Gallus gallus Beta-tropomyosin (BRT-2)

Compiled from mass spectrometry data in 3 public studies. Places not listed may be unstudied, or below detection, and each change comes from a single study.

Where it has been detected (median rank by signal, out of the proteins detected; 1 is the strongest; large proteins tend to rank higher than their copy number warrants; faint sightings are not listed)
* embryonic fibroblasts — #520 of 2300 (1 study)
* liver — #590 of 1200 (1 study)
* skeletal muscle — #570 of 1000 (1 study)
* brain — #1600 of 6300 (1 study)